**Arabidopsis thaliana Vacuolar protein sorting-associated protein 26B (VPS26B)**

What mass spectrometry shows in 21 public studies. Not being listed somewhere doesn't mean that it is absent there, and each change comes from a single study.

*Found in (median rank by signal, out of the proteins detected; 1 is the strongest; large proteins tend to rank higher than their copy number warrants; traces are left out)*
  seed [no. 1300 of 7800 (1 study)]
  leaf epidermis (Arabidopsis thaliana with Fusarium graminearum) [no. 1300 of 3600 (1 study)]
  cultured cells [no. 1700 of 5100 (2 studies, 1500 to 1900)]
  dry seed [no. 1500 of 2800 (1 study)]
  leaf epidermis [no. 2000 of 3700 (1 study)]
  cell suspension culture [no. 2300 of 4800 (1 study)]
  root [no. 2500 of 4800 (5 studies, 1500 to 3800)]
  mature pollen [no. 2400 of 3700 (1 study)]
  seedling [no. 3200 of 5400 (7 studies, 2200 to 3600)]

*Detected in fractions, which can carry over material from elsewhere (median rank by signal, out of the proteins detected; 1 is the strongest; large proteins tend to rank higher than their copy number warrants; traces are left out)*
  seed, polysomes [no. 1200 of 5300 (1 study)]
  seed, monosomes [no. 1600 of 6300 (1 study)]

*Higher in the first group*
  150 mM NaCl for 2 days vs untreated, in Col-0 — seedlings of Arabidopsis thaliana Col-0 — 1.9x (n=3)
  nitrogen starvation vs control with nitrogen, in atg5 knockout — Arabidopsis thaliana plants — quantified only in atg5 N starvation (n=4)

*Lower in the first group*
  imbibed (48 h) vs freshly harvested seeds, polysomal fraction — seeds of Arabidopsis thaliana accession Col-0 — 3x (n=3)
  imbibed (48 h) vs after-ripened seeds, monosomal fraction — seeds of Arabidopsis thaliana accession Cvi-0 — 1.9x (n=3)
  72 h white light vs 0 h (etiolated) — whole seedlings of Arabidopsis thaliana Col-0 grown 3 days in the dark — 1.9x (n=3)
  96 h white light vs 0 h (etiolated) — whole seedlings of Arabidopsis thaliana Col-0 grown 3 days in the dark — 1.9x (n=3)